Targeted organic acids and sugars in human plasma after a week of placebo (negative-ion HILIC)

Healthy adult volunteers took a placebo twice daily for seven days as one arm of a randomized, double-blind crossover trial of naproxen and celecoxib. Plasma was drawn at the start of a clinic visit on the last day of the arm. Extracts were analysed by HILIC with negative-ion targeted transitions on a triple-quadrupole instrument. This panel covers organic acids, central-carbon intermediates, sugar alcohols and microbial or dietary products.

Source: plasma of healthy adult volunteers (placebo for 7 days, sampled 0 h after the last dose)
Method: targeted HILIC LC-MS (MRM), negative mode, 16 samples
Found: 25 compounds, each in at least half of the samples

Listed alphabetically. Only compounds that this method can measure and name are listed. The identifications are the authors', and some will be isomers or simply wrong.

2-Hydroxyisocaproic acid
3-Hydroxybutyric acid
3-Isopropylmalic acid
3-Phenyllactic acid
Aminosugar phosphate
Citric acid or Isocitric acid
Dihydroorotic acid
Fumaric acid
Hippuric acid
Indole-3-acetic acid
Indoxyl sulfate
Inositol
Itaconic acid
Lactic acid
Mannitol
N-Acetylglutamine
Orotic acid
Oxalic acid
Phosphoenolpyruvic acid
Phosphoglyceric acid
Phosphoserine
Ribose
Shikimic acid
Sorbitol or Mannitol
Xanthine

Several compounds on this panel, such as hippuric acid, indoxyl sulfate, indole-3-acetic acid and shikimic acid, derive largely from diet or gut microbes rather than human metabolism. Phosphorylated glycolytic intermediates are labile and mostly intracellular, so their plasma signals should be read with caution.